**BT_0421 Tetratricopeptide repeat (TPR) family protein, Bacteroides thetaiotaomicron**

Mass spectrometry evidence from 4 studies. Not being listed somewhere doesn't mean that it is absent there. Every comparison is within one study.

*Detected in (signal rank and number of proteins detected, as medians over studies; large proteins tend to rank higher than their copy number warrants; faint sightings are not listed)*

- cultured cells; rank 920 of 1900 (4 studies, 730 to 1300)
- cultured cells (Bacteroides thetaiotaomicron with Agathobacter rectalis); rank 960 of 2000 (1 study)

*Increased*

- Bacteroides thetaiotaomicron grown anaerobically in mGAM medium | co-culture with Agathobacter rectalis vs mono-culture | 1.8× (n=4)